Title: P40621 – HMG1/2-like protein in Triticum aestivum

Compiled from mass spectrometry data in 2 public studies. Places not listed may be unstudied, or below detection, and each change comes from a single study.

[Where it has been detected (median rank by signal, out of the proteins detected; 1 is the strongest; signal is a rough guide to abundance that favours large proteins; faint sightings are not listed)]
* leaf: #63 of 140 (1 study)
* sourdough bread (microbial community with Triticum aestivum): #340 of 1800 (1 study)
* sourdough (microbial community with Triticum aestivum): #520 of 2500 (1 study)
* yeast bread (Triticum aestivum with Saccharomyces cerevisiae): #410 of 1400 (1 study)
* wheat flour: #530 of 1900 (1 study)